# Tc00.1047053511323.40 (Histone H2A) in Trypanosoma cruzi

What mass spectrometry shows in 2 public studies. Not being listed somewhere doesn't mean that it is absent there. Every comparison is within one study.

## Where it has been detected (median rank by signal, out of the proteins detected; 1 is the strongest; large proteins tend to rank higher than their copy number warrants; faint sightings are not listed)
* amastigotes  rank 130 of 4700 (1 study)
* trypomastigotes  rank 280 of 3400 (1 study)
* cultured cells  rank 230 of 1900 (1 study)
* epimastigotes  rank 1400 of 7500 (1 study)
* cultured cells  rank 840 of 1900 (1 study)

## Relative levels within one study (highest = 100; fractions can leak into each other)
* amastigotes 100, trypomastigotes 55, epimastigotes 9

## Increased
* Trypanosoma cruzi CL Brener parasites; amastigote vs epimastigote stage: 11x (n=8)